# lars1 (leucine--tRNA ligase) in Xenopus tropicalis [A0A6I8SS83]

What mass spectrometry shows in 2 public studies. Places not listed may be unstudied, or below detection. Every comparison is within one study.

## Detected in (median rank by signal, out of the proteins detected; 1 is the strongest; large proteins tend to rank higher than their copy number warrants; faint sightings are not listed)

  toe tip with claw [no. 770 of 2100 (1 study)]
  back skin [no. 1100 of 2100 (1 study)]
  toe tip [no. 1300 of 2300 (1 study)]

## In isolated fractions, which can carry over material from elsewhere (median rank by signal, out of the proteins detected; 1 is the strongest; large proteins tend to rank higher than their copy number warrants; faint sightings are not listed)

  skin, stratum corneum [no. 290 of 1200 (1 study)]

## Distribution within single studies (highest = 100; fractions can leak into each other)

  toe tip with claw 100, back skin 40, toe tip 29

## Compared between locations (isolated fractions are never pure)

  Xenopus tropicalis | clawed inner toe tips vs back skin | 2.3-fold higher (n=3)